**Large ribosomal subunit protein eL6 (RPL6), Candida albicans**

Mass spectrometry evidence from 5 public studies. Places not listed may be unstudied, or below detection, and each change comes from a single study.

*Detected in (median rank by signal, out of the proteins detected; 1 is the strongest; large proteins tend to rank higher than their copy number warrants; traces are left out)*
* cultured cells: no. 68 of 3600 (3 studies, 3 to 96)
* bone marrow-derived macrophages (Mus musculus with Candida albicans): no. 200 of 9300 (1 study)

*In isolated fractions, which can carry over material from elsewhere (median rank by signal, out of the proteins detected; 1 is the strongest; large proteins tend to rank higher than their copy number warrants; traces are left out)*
* cultured cells, mitochondria: no. 440 of 2000 (1 study)